Glycine max LOC100786356 (Uncharacterized protein)

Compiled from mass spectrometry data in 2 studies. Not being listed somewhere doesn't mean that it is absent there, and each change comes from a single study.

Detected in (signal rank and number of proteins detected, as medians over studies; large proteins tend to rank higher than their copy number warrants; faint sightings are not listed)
• radicle; #1200 of 3100 (1 study)
• root; #2600 of 5500 (1 study)

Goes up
• roots including hypocotyl of 4-day-old soybean seedlings, cultivar Enrei; flooding (2 days) vs non-flooded, in wild type: 3.2x (n=3)
• roots including hypocotyl of 4-day-old soybean seedlings, flooding-tolerant mutant line; flooding (2 days) vs non-flooded, in mutant line: 3.6x (n=3)